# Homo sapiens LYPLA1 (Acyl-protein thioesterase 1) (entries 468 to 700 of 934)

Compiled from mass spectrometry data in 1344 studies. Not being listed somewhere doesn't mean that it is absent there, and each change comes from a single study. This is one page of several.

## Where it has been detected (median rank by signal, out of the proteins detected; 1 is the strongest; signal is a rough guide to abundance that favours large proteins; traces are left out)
SK-MEL-239 cells — #1500 of 4700 (1 study)
enteroids — #1700 of 6300 (1 study)
bile — #990 of 2000 (2 studies, 620 to 1400)
memory T cells — #1600 of 5500 (1 study)
cartilage chondrocytes — #1200 of 3100 (1 study)
diffuse intrinsic pontine glioma cells — #1100 of 2600 (1 study)
pancreatic cancer cells — #1700 of 5900 (2 studies, 700 to 2700)
IMR-32 cells — #1200 of 3200 (1 study)
SK-N-SH cells (Homo sapiens with Severe acute respiratory syndrome coronavirus 2) — #1500 of 4600 (1 study)
tear fluid and conjunctival cells — #740 of 1100 (1 study)
sputum — #1100 of 2200 (2 studies, 860 to 1200)
293T cells — #1600 of 5400 (2 studies, 1200 to 2100)
podocytes — #1100 of 2400 (1 study)
type 1 skeletal muscle fibers — #970 of 1900 (1 study)
LN-229 cells — #1200 of 2900 (1 study)
embryo — #780 of 1200 (1 study)
stem cell-derived cardiomyocyte aggregates — #1400 of 4000 (1 study)
tumor-associated macrophages — #1500 of 4700 (2 studies, 1000 to 2000)
Huh7 cells (Homo sapiens with Dengue virus) — #960 of 1800 (1 study)
NCI-H292 cells — #1000 of 2000 (1 study)
temporal artery — #1500 of 4200 (1 study)
HPB-ALL cells — #1300 of 3200 (1 study)
brain — #1600 of 4700 (5 studies, 1000 to 2600)
appendix — #1000 of 2000 (1 study)
umbilical cord blood — #1100 of 2200 (1 study)
HBLAK cells — #1100 of 2400 (1 study)
type 2 skeletal muscle fibers — #1000 of 1900 (1 study)
amnion — #1100 of 2100 (1 study)
cortical neurons — #1100 of 2200 (1 study)
bone marrow mesenchymal progenitor cells — #1400 of 3500 (1 study)
Caco-2 cells (Homo sapiens with Severe acute respiratory syndrome coronavirus 2) — #1600 of 5100 (4 studies, 940 to 2400)
ALL-SIL cells — #1300 of 3300 (1 study)
KM12L4a cells — #1700 of 5600 (1 study)
peripheral blood leukocytes — #1500 of 4100 (1 study)
OCI-Ly1 cells — #2100 of 7900 (1 study)
CHLA-266 cells — #1200 of 2700 (1 study)
T-REx-293 cells — #2000 of 7100 (2 studies, 1700 to 2200)
NCI-H1650 cells — #1300 of 3300 (1 study)
1BR3-hTERT cells — #2000 of 7400 (1 study)
high-grade glioma — #1600 of 4600 (1 study)
U2OS cells — #1600 of 5000 (19 studies, middle half 1300 to 2300)
NB1 cells — #2100 of 8300 (2 studies, 530 to 3700)
ascending colon — #1100 of 2300 (1 study)
iPSC-derived astrocytes — #1900 of 6800 (4 studies, 1500 to 4100)
pheochromocytoma cells — #1400 of 3600 (1 study)
A549 cells (Homo sapiens with Severe acute respiratory syndrome coronavirus 2) — #1500 of 4100 (4 studies, 750 to 2000)
Huh7 xenograft tumor (Homo sapiens with Mus musculus) — #1600 of 4400 (1 study)
CFPAC-1 cells — #1100 of 2200 (2 studies, 880 to 1300)
BJ-5ta cells — #1900 of 6400 (1 study)
exocrine pancreas parenchyma — #1200 of 2500 (1 study)
HUVEC-CS cells — #1800 of 5900 (1 study)
293T cells (Homo sapiens with Severe acute respiratory syndrome coronavirus 2) — #2100 of 7600 (1 study)
trophoblast stem cells — #1700 of 5200 (2 studies, 760 to 2700)
SF188 cells — #1200 of 2800 (1 study)
ECRF24 cells — #1400 of 3300 (1 study)
synovial membrane — #2000 of 7000 (1 study)
SW48 cells — #1400 of 3400 (1 study)
MNT-1 cells — #1800 of 5800 (2 studies, 1300 to 2300)
oral squamous cell carcinoma — #1600 of 4600 (1 study)
glomerulus — #1300 of 2900 (2 studies, 1000 to 1500)
iPSC-derived podocytes — #1400 of 3400 (1 study)
HK-2 cells — #1600 of 4600 (2 studies, 1300 to 2000)
ACHN cells — #1400 of 3400 (1 study)
cardiac microtissue — #1400 of 3300 (1 study)
CCRF-CEM cells — #1500 of 3600 (1 study)
gingiva — #910 of 1400 (1 study)
Ishikawa cells — #1800 of 5400 (2 studies, 1100 to 2400)
BT-549 cells — #1800 of 5900 (4 studies, 870 to 2200)
CD4+CCR6+ T cells — #1700 of 5000 (1 study)
RPE1 cells — #1500 of 3800 (4 studies, 1400 to 1800)
SiHa cells (Homo sapiens with Human papillomavirus type 16) — #1500 of 3900 (1 study)
UM-UC-3 cells — #1600 of 4100 (2 studies, 1200 to 2000)
LN-18 cells — #1200 of 2300 (1 study)
BeWo b30 cells — #1500 of 4000 (1 study)
SW1990 cells — #2000 of 7000 (1 study)
HMC3 cells — #2200 of 8100 (2 studies, 1700 to 2700)
iPSC-derived astrocytes (Homo sapiens with JC polyomavirus) — #2100 of 7600 (1 study)
SK-BR-3 cells — #1800 of 5600 (3 studies, 740 to 3600)
A549 cells (Homo sapiens with Human adenovirus C serotype 5) — #1800 of 5600 (1 study)
blood platelets — #1200 of 2600 (4 studies, 350 to 2200)
terminal ileum — #960 of 1500 (1 study)
PEER cells — #1400 of 3400 (1 study)
esophageal epithelium — #1200 of 2500 (1 study)
adrenal medulla — #1200 of 2400 (1 study)
visceral adipose tissue — #980 of 1600 (1 study)
MCF7 and T47D cells — #2100 of 7400 (1 study)
RMG-1 cells — #1300 of 2500 (1 study)
pancreatic ductal adenocarcinoma cells — #940 of 1400 (1 study)
MDA-MB-415 cells — #1600 of 4000 (1 study)
alveolar type 2 epithelial cells — #1300 of 2600 (1 study)
SU-DIPGXIII cells — #1300 of 2600 (1 study)
adipose-derived stem cells — #1400 of 3100 (1 study)
hippocampal graft (Homo sapiens with Mus musculus) — #2200 of 7600 (1 study)
coronary artery smooth muscle cells — #1600 of 3800 (1 study)
HFF-1 cells (Homo sapiens with Monkeypox virus) — #1400 of 3000 (1 study)
H4 cells — #1800 of 5100 (1 study)
GP2d cells — #2000 of 6200 (1 study)
synovial fibroblasts — #2000 of 6000 (1 study)
BT12 cells — #1200 of 2400 (1 study)
Ewing sarcoma xenograft tumors (Homo sapiens with Mus musculus) — #1900 of 5600 (1 study)
SW480 and SW620 cells — #1600 of 3700 (1 study)
Huh7 cells (Homo sapiens with Severe acute respiratory syndrome coronavirus 2) — #2000 of 5900 (2 studies, 1400 to 2600)
HEK293T cells (Homo sapiens with Severe acute respiratory syndrome coronavirus 2) — #1900 of 5200 (1 study)
internal thoracic artery endothelial cells — #1400 of 3000 (1 study)
PANC-1 and stellate cell co-culture — #1200 of 2000 (1 study)
PC-3 cells — #2100 of 6600 (8 studies, middle half 1700 to 2500)
mammary epithelial and breast cancer cell lines — #1700 of 4300 (1 study)
pluripotent stem cell-derived neurons — #1600 of 4100 (1 study)
HPNE cells — #1800 of 4900 (1 study)
BT-20 cells — #2000 of 6000 (2 studies, 680 to 3300)
kidney tubular epithelial cells — #2500 of 9200 (1 study)
SUP-T1 cells — #1400 of 2700 (2 studies, 1200 to 1500)
MDA-MB-468 cells — #2000 of 5600 (5 studies, 1200 to 3800)
kidney organoids — #1600 of 3800 (2 studies, 870 to 2400)
H292 cells — #1100 of 1700 (1 study)
breast cell lines — #1300 of 2300 (1 study)
THP-1 macrophages (Homo sapiens with Vaccinia virus) — #2200 of 7200 (1 study)
Mast97 cells — #2500 of 8700 (1 study)
femoral artery — #1600 of 3600 (1 study)
SK-MEL-28 cells — #2200 of 7000 (2 studies, 1800 to 2600)
luminal progenitor cells — #2000 of 5800 (1 study)
dental pulp stem cells — #1700 of 4400 (1 study)
carotid atherosclerotic plaque — #1800 of 4400 (1 study)
granulosa cells — #1700 of 4000 (4 studies, 760 to 2700)
SK-HEP-1 cells — #1600 of 3600 (1 study)
vertebra — #2000 of 5700 (1 study)
A-498 cells — #2000 of 5300 (2 studies, 1000 to 2900)
KYSE-270 cells — #2400 of 8300 (1 study)
adipocytes — #1600 of 3700 (2 studies, 1600 to 1700)
triple-negative breast cancer cells — #1300 of 2300 (1 study)
PNT1A cells — #2000 of 5300 (1 study)
stem cell-derived cerebral organoids — #2000 of 5600 (1 study)
myoblasts — #1400 of 2700 (2 studies, 1200 to 1500)
thyroid — #1200 of 2000 (2 studies, 1200 to 1300)
U-87 MG cells — #2300 of 7400 (3 studies, 1700 to 2800)
regulatory T cells — #1500 of 3100 (1 study)
cerebellum — #1600 of 3500 (4 studies, 1100 to 1900)
MAST109 cells — #2500 of 8700 (1 study)
NUGC cells — #1300 of 2200 (1 study)
GSC456 glioblastoma stem cells — #2300 of 7000 (1 study)
pelvis bone marrow — #2000 of 5500 (1 study)
colon submucosa/wall — #1500 of 3000 (1 study)
PeTa cells — #1700 of 3700 (1 study)
intestine — #1300 of 2200 (1 study)
pericytes (Homo sapiens with Human immunodeficiency virus 1 with Severe acute respiratory syndrome coronavirus 2) — #2200 of 6500 (1 study)
tumor pericytes — #2100 of 5600 (1 study)
iPSC-derived neural cells — #2500 of 8300 (1 study)
myoblasts (Homo sapiens with Zika virus) — #1600 of 3300 (1 study)
endothelial cells — #1800 of 4300 (1 study)
motor cortex — #1500 of 3000 (1 study)
pericytes (Homo sapiens with Severe acute respiratory syndrome coronavirus 2) — #2200 of 6500 (1 study)
urine — #1300 of 2200 (3 studies, 930 to 1400)
451Lu cells — #1700 of 4000 (1 study)
AC16 cells (Homo sapiens with Severe acute respiratory syndrome coronavirus 2) — #1800 of 4400 (1 study)
AGS cells — #2000 of 5300 (3 studies, 670 to 2200)
gastric tumor tissue immune cells — #1100 of 1600 (1 study)
astrocytes — #1800 of 4000 (3 studies, 1300 to 3100)
N/TERT-1 keratinocytes — #2300 of 6900 (1 study)
AMO-1 cells — #1800 of 3900 (2 studies, 1700 to 1800)
SK-N-SH cells (Homo sapiens with Japanese encephalitis virus) — #1600 of 3200 (1 study)
glioma stem cells — #2400 of 7000 (3 studies, 1500 to 2600)
B cells — #1500 of 2900 (3 studies, 480 to 1900)
C1R cells — #1300 of 2200 (1 study)
cortical organoids — #2000 of 4900 (3 studies, 1700 to 2500)
liver sinusoidal endothelial cells — #2400 of 6800 (1 study)
tonsil — #1700 of 3600 (2 studies, 870 to 2600)
bone marrow mesenchymal stromal cells — #2000 of 4800 (2 studies, 1800 to 2200)
ileum — #1700 of 3500 (1 study)
NUGC-4 cells — #1400 of 2300 (1 study)
spleen — #1600 of 3200 (1 study)
dermal lymphatic endothelial cells — #2000 of 4600 (1 study)
SK-N-SH cells — #1700 of 3300 (1 study)
kidney tubulointerstitium — #2400 of 6800 (1 study)
MOLT-4 cells — #2200 of 5600 (2 studies, 2100 to 2200)
urothelial tumor cells — #1800 of 3700 (1 study)
differentiated neural progenitor cells — #2200 of 5900 (1 study)
cerebral cortex — #2200 of 5500 (4 studies, 1800 to 2800)
parietal cortex — #1800 of 3700 (1 study)
myotubes — #2000 of 4800 (1 study)
fibroblasts — #2200 of 5700 (4 studies, 1100 to 4100)
SCC-25 cells — #1700 of 3300 (1 study)
proximal tubular epithelial cells — #2300 of 6400 (1 study)
ABC-1 cells — #1700 of 3300 (1 study)
NBL-S cells — #1800 of 3900 (1 study)
soleus muscle — #2000 of 4700 (2 studies, 1400 to 2600)
frontal cortex — #1800 of 3900 (4 studies, 1700 to 2200)
VM-Cub-1 cells — #1400 of 2400 (1 study)
Tig120 fibroblasts — #1700 of 3500 (1 study)
LGG275 astrocytoma cells — #2200 of 5300 (1 study)
WI-38 cells — #1500 of 2500 (1 study)
dermal fibroblasts — #2200 of 5700 (9 studies, middle half 1600 to 3000)
DKFZ-BT66 cells — #2300 of 5700 (1 study)
P12-ICHIKAWA cells — #1700 of 3300 (1 study)
substantia nigra — #2100 of 5000 (2 studies, 1200 to 3000)
bone marrow mesenchymal stem cells — #2200 of 5500 (2 studies, 1800 to 2600)
pericytes — #2400 of 6500 (1 study)
OV231 cells — #2600 of 7200 (1 study)
osteosarcoma cells — #2500 of 7100 (1 study)
MKL-1 cells (Homo sapiens with Merkel cell polyomavirus) — #1900 of 3900 (1 study)
SK-N-SH cells (Homo sapiens with West Nile virus) — #1700 of 3200 (1 study)
SaOS-2 cells — #2200 of 5400 (2 studies, 1400 to 3100)
CD3+ T cells — #1700 of 3100 (1 study)
embryoid bodies — #2600 of 7200 (1 study)
trophectoderm stem cells — #1700 of 3000 (1 study)
myospheres — #1500 of 2500 (1 study)
white matter — #2200 of 5200 (2 studies, 1300 to 3200)
sonicate fluid — #1600 of 2700 (1 study)
HSMM-C3 cells — #2000 of 4100 (1 study)
Ewing sarcoma cells — #2600 of 7300 (1 study)
OCI cells — #1700 of 2900 (1 study)
KARPAS-45 cells — #1800 of 3400 (1 study)
CuFi-5 cells — #1900 of 3700 (1 study)
dentate gyrus — #2200 of 4900 (1 study)
KGN cells — #2000 of 4100 (3 studies, 1700 to 2800)
MD55A3 cells — #2700 of 7700 (1 study)
cardiac fibroblasts — #1800 of 3200 (2 studies, 1600 to 1900)
A549 cells (Homo sapiens with Simian adenovirus Y25 with Severe acute respiratory syndrome coronavirus 2) — #2500 of 6400 (1 study)
meninges — #1500 of 2400 (1 study)
thrombus — #1500 of 2300 (1 study)
bile duct — #2100 of 4600 (1 study)
skin fibroblasts — #2100 of 4500 (6 studies, 1100 to 3000)
HSB-2 cells — #1800 of 3300 (1 study)
WaGa cells (Homo sapiens with Merkel cell polyomavirus) — #2000 of 4200 (1 study)
C-28/I2 cells — #2000 of 3800 (1 study)
muscle-tendon tissue — #1700 of 3000 (1 study)
naive pluripotent stem cells — #2100 of 4300 (1 study)
foreskin fibroblasts — #1700 of 3000 (3 studies, 1400 to 3400)
RC-K8 cells — #2800 of 7800 (1 study)
ARPE-19 cells — #2600 of 6600 (2 studies, 1100 to 4000)
glioblastoma stem cells — #1900 of 3400 (1 study)
hematopoietic stem cells — #1900 of 3500 (1 study)
OMM2.3 cells — #1800 of 3300 (1 study)
skeletal muscle myotubes — #1900 of 3400 (2 studies, 1800 to 1900)